Title: Triticum aestivum A0A3B5YSY9 (Carboxypeptidase)

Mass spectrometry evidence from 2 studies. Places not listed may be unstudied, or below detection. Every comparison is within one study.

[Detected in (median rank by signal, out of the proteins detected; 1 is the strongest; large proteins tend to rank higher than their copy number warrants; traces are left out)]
* wheat flour; no. 390 of 1900 (1 study)
* sourdough (microbial community with Triticum aestivum); no. 740 of 2500 (1 study)
* sourdough bread (microbial community with Triticum aestivum); no. 680 of 1800 (1 study)
* yeast bread (Triticum aestivum with Saccharomyces cerevisiae); no. 690 of 1400 (1 study)
* root; no. 2000 of 6100 (1 study)